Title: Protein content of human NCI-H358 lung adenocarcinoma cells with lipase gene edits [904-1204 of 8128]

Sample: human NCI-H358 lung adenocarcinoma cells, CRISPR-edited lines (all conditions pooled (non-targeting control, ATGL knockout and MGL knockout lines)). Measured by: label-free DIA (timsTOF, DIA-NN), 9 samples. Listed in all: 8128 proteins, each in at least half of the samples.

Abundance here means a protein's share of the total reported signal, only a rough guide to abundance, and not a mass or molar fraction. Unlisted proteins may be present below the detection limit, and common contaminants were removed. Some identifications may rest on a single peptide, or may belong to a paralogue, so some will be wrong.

Gene	Protein	Share (%)
UFD1	Ubiquitin recognition factor in ER-associated degradation protein 1	0.022
SLC4A2	Anion exchange protein 2	0.022
RTRAF	RNA transcription, translation and transport factor protein	0.022
URM1	Ubiquitin-related modifier 1	0.021
UNC45A	Protein unc-45 homolog A	0.021
LAMTOR1	Ragulator complex protein LAMTOR1	0.021
GTF2I	General transcription factor II-I	0.021
ALDH9A1	4-trimethylaminobutyraldehyde dehydrogenase	0.021
SMAD3	Mothers against decapentaplegic homolog 3	0.021
SRGAP1	SLIT-ROBO Rho GTPase-activating protein 1	0.021
PLIN3	Perilipin-3	0.021
FUBP3	Far upstream element-binding protein 3	0.021
PDF	Peptide deformylase, mitochondrial	0.021
GCA	Grancalcin	0.021
FAM162A	Protein FAM162A	0.021
DDX42	ATP-dependent RNA helicase DDX42	0.021
SCFD1	Sec1 family domain-containing protein 1	0.021
HNRNPA0	Heterogeneous nuclear ribonucleoprotein A0	0.021
RBM8A	RNA-binding protein 8A	0.021
TTLL12	Tubulin--tyrosine ligase-like protein 12	0.021
PACSIN2	Protein kinase C and casein kinase substrate in neurons protein 2	0.021
COX5B	Cytochrome c oxidase subunit 5B, mitochondrial	0.021
PSPC1	Paraspeckle component 1	0.021
KPNA6	Importin subunit alpha-7	0.021
PSAP	Prosaposin	0.021
GRPEL1	GrpE protein homolog 1, mitochondrial	0.021
NUMA1	Nuclear mitotic apparatus protein 1	0.021
CASP3	Caspase-3	0.021
RFC2	Replication factor C subunit 2	0.021
CRYZ	Quinone oxidoreductase	0.021
VPS26A	Vacuolar protein sorting-associated protein 26A	0.021
GARS1	Glycine--tRNA ligase	0.021
CAPG	Macrophage-capping protein	0.021
PGLS	6-phosphogluconolactonase	0.021
RASA1	Ras GTPase-activating protein 1	0.021
SNX1	Sorting nexin-1	0.021
MRPL15	Large ribosomal subunit protein uL15m	0.021
PFKM	ATP-dependent 6-phosphofructokinase, muscle type	0.021
TNKS1BP1	182 kDa tankyrase-1-binding protein	0.021
TNPO1	Transportin-1	0.021
RALB	Ras-related protein Ral-B	0.021
PSME3	Proteasome activator complex subunit 3	0.021
SRRM2	Serine/arginine repetitive matrix protein 2	0.021
ASCC3	Activating signal cointegrator 1 complex subunit 3	0.021
GAR1	H/ACA ribonucleoprotein complex subunit 1	0.021
ITGA6	Integrin alpha-6	0.021
PRPF8	Pre-mRNA-processing-splicing factor 8	0.02
ZNRD2	Protein ZNRD2	0.02
DCPS	m7GpppX diphosphatase	0.02
CAV1	Caveolin-1	0.02
RFC5	Replication factor C subunit 5	0.02
LYPLA2	Acyl-protein thioesterase 2	0.02
DNAJA2	DnaJ homolog subfamily A member 2	0.02
NMT1	Glycylpeptide N-tetradecanoyltransferase 1	0.02
TRAPPC3	Trafficking protein particle complex subunit 3	0.02
SEC22B	Vesicle-trafficking protein SEC22b	0.02
CISD2	CDGSH iron-sulfur domain-containing protein 2	0.02
H1-10	Histone H1.10	0.02
RBM3	RNA-binding protein 3	0.02
BCLAF1	Bcl-2-associated transcription factor 1	0.02
PES1	Pescadillo homolog	0.02
ANXA11	Annexin A11	0.02
SRRT	Serrate RNA effector molecule homolog	0.02
SNRNP200	U5 small nuclear ribonucleoprotein 200 kDa helicase	0.02
SRI	Sorcin	0.02
SEPTIN11	Septin-11	0.02
MARCKSL1	MARCKS-related protein	0.02
RPRD1B	Regulation of nuclear pre-mRNA domain-containing protein 1B	0.02
SMARCC1	SWI/SNF complex subunit SMARCC1	0.02
SPATS2L	SPATS2-like protein	0.02
GCN1	Stalled ribosome sensor GCN1	0.02
PGM2L1	Glucose 1,6-bisphosphate synthase	0.02
MBNL1	Muscleblind-like protein 1	0.02
NSFL1C	NSFL1 cofactor p47	0.02
HAT1	Histone acetyltransferase type B catalytic subunit	0.02
GFPT1	Glutamine--fructose-6-phosphate aminotransferase [isomerizing] 1	0.02
PDHB	Pyruvate dehydrogenase E1 component subunit beta, mitochondrial	0.02
CLNS1A	Methylosome subunit pICln	0.02
RPL32	Large ribosomal subunit protein eL32	0.02
CEPT1	Choline/ethanolaminephosphotransferase 1	0.02
RAP1B	Ras-related protein Rap-1b	0.02
NDUFA2	NADH dehydrogenase [ubiquinone] 1 alpha subcomplex subunit 2	0.02
ALDH3A2	Aldehyde dehydrogenase family 3 member A2	0.02
SRP19	Signal recognition particle 19 kDa protein	0.02
ALDH1A3	Retinaldehyde dehydrogenase 3	0.02
SMC1A	Structural maintenance of chromosomes protein 1A	0.02
EMG1	Ribosomal RNA small subunit methyltransferase NEP1	0.02
SLC25A13	Electrogenic aspartate/glutamate antiporter SLC25A13, mitochondrial	0.02
CDV3	Protein CDV3 homolog	0.019
PBK	Lymphokine-activated killer T-cell-originated protein kinase	0.019
SLC1A5	Neutral amino acid transporter B(0)	0.019
PLD3	5'-3' exonuclease PLD3	0.019
EIF2B3	Translation initiation factor eIF2B subunit gamma	0.019
MRPL19	Large ribosomal subunit protein bL19m	0.019
CARS1	Cysteine--tRNA ligase, cytoplasmic	0.019
SSBP1	Single-stranded DNA-binding protein, mitochondrial	0.019
IDH2	Isocitrate dehydrogenase [NADP], mitochondrial	0.019
FAH	Fumarylacetoacetase	0.019
HNRNPF	Heterogeneous nuclear ribonucleoprotein F	0.019
MTPN	Myotrophin	0.019
AIMP1	Aminoacyl tRNA synthase complex-interacting multifunctional protein 1	0.019
SH3KBP1	SH3 domain-containing kinase-binding protein 1	0.019
ADSL	Adenylosuccinate lyase	0.019
COPZ1	Coatomer subunit zeta-1	0.019
UBR4	E3 ubiquitin-protein ligase UBR4	0.019
DDX18	ATP-dependent RNA helicase DDX18	0.019
DAZAP1	DAZ-associated protein 1	0.019
MTA2	Metastasis-associated protein MTA2	0.019
GMPPB	Mannose-1-phosphate guanylyltransferase catalytic subunit beta	0.019
RTCB	RNA-splicing ligase RtcB homolog	0.019
CFL2	Cofilin-2	0.019
TRIP13	Pachytene checkpoint protein 2 homolog	0.019
DHCR24	Delta(24)-sterol reductase	0.019
RIF1	Telomere-associated protein RIF1	0.019
SART3	Spliceosome associated factor 3, U4/U6 recycling protein	0.019
RBBP4	Histone-binding protein RBBP4	0.019
GAGE12B/GAGE12H/GAGE12J/…	G antigen 12B/C/D/E	0.019
SF3B6	Splicing factor 3B subunit 6	0.019
PMVK	Phosphomevalonate kinase	0.019
VBP1	Prefoldin subunit 3	0.019
DDX39A	ATP-dependent RNA helicase DDX39A	0.019
ACAD8	Isobutyryl-CoA dehydrogenase, mitochondrial	0.019
EIF3L	Eukaryotic translation initiation factor 3 subunit L	0.019
ZNF207	BUB3-interacting and GLEBS motif-containing protein ZNF207	0.019
PRPF6	Pre-mRNA-processing factor 6	0.019
HNRNPUL1	Heterogeneous nuclear ribonucleoprotein U-like protein 1	0.019
SCYL1	N-terminal kinase-like protein	0.019
UGGT1	UDP-glucose:glycoprotein glucosyltransferase 1	0.019
CPSF2	Cleavage and polyadenylation specificity factor subunit 2	0.019
PDXK	Pyridoxal kinase	0.019
AP2A1	AP-2 complex subunit alpha-1	0.019
DDX47	Probable ATP-dependent RNA helicase DDX47	0.019
HEATR1	HEAT repeat-containing protein 1	0.019
IRF2BPL	Probable E3 ubiquitin-protein ligase IRF2BPL	0.019
NAPA	Alpha-soluble NSF attachment protein	0.019
PSMB7	Proteasome subunit beta type-7	0.019
SFXN1	Sideroflexin-1	0.019
BLVRB	Flavin reductase (NADPH)	0.018
WDR75	WD repeat-containing protein 75	0.018
DLD	Dihydrolipoyl dehydrogenase, mitochondrial	0.018
FH	Fumarate hydratase, mitochondrial	0.018
LSM4	U6 snRNA-associated Sm-like protein LSm4	0.018
PFDN4	Prefoldin subunit 4	0.018
NOB1	RNA-binding protein NOB1	0.018
SH3GL1	Endophilin-A2	0.018
ERH	Enhancer of rudimentary homolog	0.018
MYADM	Myeloid-associated differentiation marker	0.018
TPT1	Translationally-controlled tumor protein	0.018
MSH6	DNA mismatch repair protein Msh6	0.018
NDUFAB1	Acyl carrier protein, mitochondrial	0.018
PSMC6	26S proteasome regulatory subunit 10B	0.018
GRB2	Growth factor receptor-bound protein 2	0.018
DLAT	Dihydrolipoyllysine-residue acetyltransferase component of pyruvate dehydrogenase complex, mitochondrial	0.018
PITHD1	PITH domain-containing protein 1	0.018
RPA1	Replication protein A 70 kDa DNA-binding subunit	0.018
KRR1	KRR1 small subunit processome component homolog	0.018
PDXDC1	Pyridoxal-dependent decarboxylase domain-containing protein 1	0.018
COPS2	COP9 signalosome complex subunit 2	0.018
TK1	Thymidine kinase, cytosolic	0.018
FAM98B	Protein FAM98B	0.018
LETM1	Mitochondrial proton/calcium exchanger protein	0.018
EDF1	Endothelial differentiation-related factor 1	0.018
RAB11B	Ras-related protein Rab-11B	0.018
ANXA4	Annexin A4	0.018
PCNP	PEST proteolytic signal-containing nuclear protein	0.018
DYNLRB1	Dynein light chain roadblock-type 1	0.018
HNRNPH3	Heterogeneous nuclear ribonucleoprotein H3	0.018
EI24	Etoposide-induced protein 2.4 homolog	0.018
MTHFD2	Bifunctional methylenetetrahydrofolate dehydrogenase/cyclohydrolase, mitochondrial	0.018
NHERF1	Na(+)/H(+) exchange regulatory cofactor NHE-RF1	0.018
ADISSP	Adipose-secreted signaling protein	0.018
ANXA7	Annexin A7	0.018
CAPS	Calcyphosin	0.018
PTMS	Parathymosin	0.018
PSMF1	Proteasome inhibitor PI31 subunit	0.018
AP1M2	AP-1 complex subunit mu-2	0.018
PPP2R2A	Serine/threonine-protein phosphatase 2A 55 kDa regulatory subunit B alpha isoform	0.018
TCEA1	Transcription elongation factor A protein 1	0.018
PCDHB13	Protocadherin beta-13	0.018
SF3A1	Splicing factor 3A subunit 1	0.018
HSD17B12	Very-long-chain 3-oxoacyl-CoA reductase	0.018
BRIX1	Ribosome biogenesis protein BRX1 homolog	0.018
NDUFB4	NADH dehydrogenase [ubiquinone] 1 beta subcomplex subunit 4	0.018
EIF3J	Eukaryotic translation initiation factor 3 subunit J	0.018
MTREX	Exosome RNA helicase MTR4	0.018
EPHX1	Epoxide hydrolase 1	0.018
MAPK1	Mitogen-activated protein kinase 1	0.018
ATP6V1A	V-type proton ATPase catalytic subunit A	0.017
GRK2	Beta-adrenergic receptor kinase 1	0.017
IDH3A	Isocitrate dehydrogenase [NAD] subunit alpha, mitochondrial	0.017
LMAN1	Protein ERGIC-53	0.017
TBL3	Transducin beta-like protein 3	0.017
COASY	Bifunctional coenzyme A synthase	0.017
AIFM1	Apoptosis-inducing factor 1, mitochondrial	0.017
MSH2	DNA mismatch repair protein Msh2	0.017
PSMC4	26S proteasome regulatory subunit 6B	0.017
HK2	Hexokinase-2	0.017
MYBBP1A	Myb-binding protein 1A	0.017
PRKAR1A	cAMP-dependent protein kinase type I-alpha regulatory subunit	0.017
GRSF1	G-rich sequence factor 1	0.017
ACADM	Medium-chain specific acyl-CoA dehydrogenase, mitochondrial	0.017
DENR	Density-regulated protein	0.017
DNAJC8	DnaJ homolog subfamily C member 8	0.017
SPINT1	Kunitz-type protease inhibitor 1	0.017
DDX27	Probable ATP-dependent RNA helicase DDX27	0.017
PSMB5	Proteasome subunit beta type-5	0.017
DDX23	Probable ATP-dependent RNA helicase DDX23	0.017
TIAL1	Nucleolysin TIAR	0.017
RNPS1	RNA-binding protein with serine-rich domain 1	0.017
SAFB2	Scaffold attachment factor B2	0.017
GNB1	Guanine nucleotide-binding protein G(I)/G(S)/G(T) subunit beta-1	0.017
COLGALT1	Procollagen galactosyltransferase 1	0.017
SERPINB1	Leukocyte elastase inhibitor	0.017
G3BP2	Ras GTPase-activating protein-binding protein 2	0.017
SDC4	Syndecan-4	0.017
RPS6KA1	Ribosomal protein S6 kinase alpha-1	0.017
PPP1R7	Protein phosphatase 1 regulatory subunit 7	0.017
PDCD10	Programmed cell death protein 10	0.017
CDC5L	Cell division cycle 5-like protein	0.017
CCDC6	Coiled-coil domain-containing protein 6	0.017
LSM7	U6 snRNA-associated Sm-like protein LSm7	0.017
RAB25	Ras-related protein Rab-25	0.017
EBNA1BP2	Probable rRNA-processing protein EBP2	0.017
SLC25A11	Mitochondrial 2-oxoglutarate/malate carrier protein	0.017
MT-ATP6	ATP synthase F(0) complex subunit a	0.017
TRPS1	Zinc finger transcription factor Trps1	0.017
GLOD4	Glyoxalase domain-containing protein 4	0.017
VMA21	Vacuolar ATPase assembly integral membrane protein VMA21	0.017
DKC1	H/ACA ribonucleoprotein complex subunit DKC1	0.017
PPP1CB	Serine/threonine-protein phosphatase PP1-beta catalytic subunit	0.017
RFC4	Replication factor C subunit 4	0.017
LAMA5	Laminin subunit alpha-5	0.017
NAT10	RNA cytidine acetyltransferase	0.017
EIF3D	Eukaryotic translation initiation factor 3 subunit D	0.017
PDCL	Phosducin-like protein	0.017
ISG15	Ubiquitin-like protein ISG15	0.017
DIAPH1	Protein diaphanous homolog 1	0.017
TMEM97	Sigma intracellular receptor 2	0.017
AK4	Adenylate kinase 4, mitochondrial	0.017
RDH11	Retinol dehydrogenase 11	0.017
MRPS34	Small ribosomal subunit protein mS34	0.017
CD151	CD151 antigen	0.017
ISOC1	Isochorismatase domain-containing protein 1	0.017
STT3B	Dolichyl-diphosphooligosaccharide--protein glycosyltransferase subunit STT3B	0.016
ARHGEF2	Rho guanine nucleotide exchange factor 2	0.016
AHCYL1	S-adenosylhomocysteine hydrolase-like protein 1	0.016
PRPF4	U4/U6 small nuclear ribonucleoprotein Prp4	0.016
TIPRL	TIP41-like protein	0.016
PPP1R12A	Protein phosphatase 1 regulatory subunit 12A	0.016
LMAN2	Vesicular integral-membrane protein VIP36	0.016
DYNC1LI2	Cytoplasmic dynein 1 light intermediate chain 2	0.016
NAA25	N-alpha-acetyltransferase 25, NatB auxiliary subunit	0.016
CSTF2	Cleavage stimulation factor subunit 2	0.016
PRPSAP2	Phosphoribosyl pyrophosphate synthase-associated protein 2	0.016
GSS	Glutathione synthetase	0.016
FIP1L1	Pre-mRNA 3'-end-processing factor FIP1	0.016
RRP1	Ribosomal RNA processing protein 1 homolog A	0.016
PFDN1	Prefoldin subunit 1	0.016
CASP6	Caspase-6	0.016
MAT2B	Methionine adenosyltransferase 2 subunit beta	0.016
MOGS	Mannosyl-oligosaccharide glucosidase	0.016
MRPS22	Small ribosomal subunit protein mS22	0.016
HCFC1	Host cell factor 1	0.016
NAE1	NEDD8-activating enzyme E1 regulatory subunit	0.016
PSMD12	26S proteasome non-ATPase regulatory subunit 12	0.016
POR	NADPH--cytochrome P450 reductase	0.016
ARCN1	Coatomer subunit delta	0.016
HM13	Signal peptide peptidase	0.016
CDA	Cytidine deaminase	0.016
MYOF	Myoferlin	0.016
CYFIP1	Cytoplasmic FMR1-interacting protein 1	0.016
GNB2	Guanine nucleotide-binding protein G(I)/G(S)/G(T) subunit beta-2	0.016
AP1G1	AP-1 complex subunit gamma-1	0.016
NDUFS1	NADH-ubiquinone oxidoreductase 75 kDa subunit, mitochondrial	0.016
RRBP1	Ribosome-binding protein 1	0.016
UQCRB	Cytochrome b-c1 complex subunit 7	0.016
GAPVD1	GTPase-activating protein and VPS9 domain-containing protein 1	0.016
ACTL6A	Actin-like protein 6A	0.016
SLC25A24	Mitochondrial adenyl nucleotide antiporter SLC25A24	0.016
GFM1	Elongation factor G, mitochondrial	0.016
POLE3	DNA polymerase epsilon subunit 3	0.016
ZMPSTE24	CAAX prenyl protease 1 homolog	0.016
UCHL5	Ubiquitin carboxyl-terminal hydrolase isozyme L5	0.016
XPO7	Exportin-7	0.016
LUC7L2	Putative RNA-binding protein Luc7-like 2	0.016
HACD3	Very-long-chain (3R)-3-hydroxyacyl-CoA dehydratase 3	0.016
CYB5R3	NADH-cytochrome b5 reductase 3	0.016
TKFC	Triokinase/FMN cyclase	0.016
CD2AP	CD2-associated protein	0.016
LSM1	U6 snRNA-associated Sm-like protein LSm1	0.016
EHD1	EH domain-containing protein 1	0.016
NEDD8	Ubiquitin-like protein NEDD8	0.016
PAK1	Serine/threonine-protein kinase PAK 1	0.016
TSFM	Elongation factor Ts, mitochondrial	0.016
HPDL	4-hydroxyphenylpyruvate dioxygenase-like protein	0.016
MRPS23	Small ribosomal subunit protein mS23	0.016
CELF1	CUGBP Elav-like family member 1	0.016
LACTB2	Endoribonuclease LACTB2	0.016
GNG12	Guanine nucleotide-binding protein G(I)/G(S)/G(O) subunit gamma-12	0.016
RAB33B	Ras-related protein Rab-33B	0.016
GOT1	Aspartate aminotransferase, cytoplasmic	0.016